# SEC13 (SEC13 homolog, nuclear pore and COPII coat complex component) in Canis lupus [F1PDM3]

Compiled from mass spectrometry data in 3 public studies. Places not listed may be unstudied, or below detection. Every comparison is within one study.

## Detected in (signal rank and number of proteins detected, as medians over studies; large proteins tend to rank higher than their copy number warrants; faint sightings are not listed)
- endothelial colony-forming cells — #850 of 7200 (1 study)
- mammary tumor — #860 of 2000 (1 study)

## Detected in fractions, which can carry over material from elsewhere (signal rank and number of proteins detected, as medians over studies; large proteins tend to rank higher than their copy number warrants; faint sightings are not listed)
- jejunum, mucus — #640 of 3500 (1 study)
- proximal colon, mucus — #830 of 3200 (1 study)
- duodenum, mucus — #850 of 3300 (1 study)
- ileum, mucus — #860 of 3100 (1 study)
- distal colon, mucus — #1000 of 3600 (1 study)